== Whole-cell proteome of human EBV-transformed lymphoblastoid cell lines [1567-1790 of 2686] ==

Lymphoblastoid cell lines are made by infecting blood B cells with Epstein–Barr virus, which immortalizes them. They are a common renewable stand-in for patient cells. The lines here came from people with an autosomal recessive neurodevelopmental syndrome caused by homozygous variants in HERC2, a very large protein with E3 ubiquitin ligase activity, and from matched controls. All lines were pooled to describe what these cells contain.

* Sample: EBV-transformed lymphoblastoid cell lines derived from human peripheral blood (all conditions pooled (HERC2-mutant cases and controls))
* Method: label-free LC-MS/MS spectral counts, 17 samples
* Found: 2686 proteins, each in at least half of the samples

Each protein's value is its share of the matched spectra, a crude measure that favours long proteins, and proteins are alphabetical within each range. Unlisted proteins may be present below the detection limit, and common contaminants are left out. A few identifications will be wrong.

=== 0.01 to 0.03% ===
* ACBD3
* ACOT9
* ADGRE5
* AK4
* AKAP13
* AKAP8
* ALDH16A1
* ALDH2
* ALDH3A2
* ALDH6A1
* AP1M1
* ARF6
* ARHGAP30
* ARHGEF7
* ARPC5L
* ATP5F1D
* ATP6V1H
* BACC1
* BAZ1B
* BCAS2
* BCAT2
* BCS1L
* BLOC1S2
* BRD4
* BUD31
* CCDC50
* CD53
* CD74
* CDK2
* CHCHD2
* CIAPIN1
* CKB
* CLIC6
* CLINT1
* CLIP2
* COA6
* COMMD4
* COPG2
* COPS7A
* COPS7B
* CPSF7
* CR2
* CRELD2
* CSNK2A2
* CSRP1
* CTSC
* CTSD
* CTSH
* CTSS
* CWC22
* CYB5A
* DAD1
* DBT
* DCK
* DCUN1D1
* DDX27
* DENR
* DNAJC11
* DRG2
* DTYMK
* ECI1
* EEF1E1
* EIF2B4
* EML4
* EXOSC3
* FAF2
* FCGR2B
* FKBP11
* FKBP15
* FKBP2
* GABARAPL2
* GGA2
* GIGYF2
* GLMN
* GLYR1
* GMDS
* GRPEL1
* GTF2F1
* GYG1
* HCCS
* HDHD5
* HLA-DMA
* HMGCL
* HMGN5
* HSPA14
* HVCN1
* HYPK
* IGF2R
* IK
* IL4I1
* IRF5
* ITGA4
* KIF2A
* LACTB
* LAMP2
* LGALS9
* LIG1
* LYPLA1
* M6PR
* MALT1
* METAP1
* MICAL1
* MOB1B
* MPHOSPH10
* MRPL19
* MRPS22
* MRPS31
* MRPS34
* MRRF
* MTAP
* MTHFD1L
* MVD
* MYG1
* NCF2
* NCLN
* NDUFA8
* NDUFS2
* NDUFS8
* NIP7
* NMI
* NOL11
* NPLOC4
* NUCB2
* NUCKS1
* NUDCD1
* NUP107
* NUP54
* NUP88
* OPA1
* PBK
* PDK3
* PDXDC1
* PEA15
* PFDN2
* PIN1
* PITPNB
* PLSCR1
* PMVK
* POLDIP3
* POLR2H
* POP1
* PPIG
* PPIH
* PPP1CB
* PQBP1
* PRKCD
* PRPF40A
* PRPSAP1
* PRRC1
* PSMG1
* PTCD3
* PTDSS1
* PUM3
* PURA
* PYCR2
* RAB1B
* RAB5A
* RABEP1
* RAD21
* REEP5
* RFC4
* RMDN1
* RNF114
* RNPS1
* RPL19
* RPL31
* RPL7L1
* RPS28
* RRAGC
* RSU1
* RTN4
* SAR1B
* SCAF4
* SEC11A
* SEC24A
* SEC24B
* SEL1L
* SETD3
* SF3B5
* SKIC3
* SLC7A5
* SLIRP
* SLTM
* SMU1
* SNX3
* SNX6
* SPAG7
* SPAG9
* SPCS3
* SPTLC2
* SRP9
* STAG2
* STOM
* SUCLG1
* SYK
* SZRD1
* TAPBP
* TIGAR
* TIMM13
* TM9SF4
* TMED10
* TMEM109
* TRA2A
* TRAF1
* TRAFD1
* TUBB2A
* UBA5
* UBE2G1
* UBE2J1
* UBR7
* UBXN1
* UBXN7
* UFM1
* UROD
* USP47
* UTP18
* VAMP8
* VPS26A
* VRK1
* VTA1
* WASHC4
* WDR77
* WDR82
* WTAP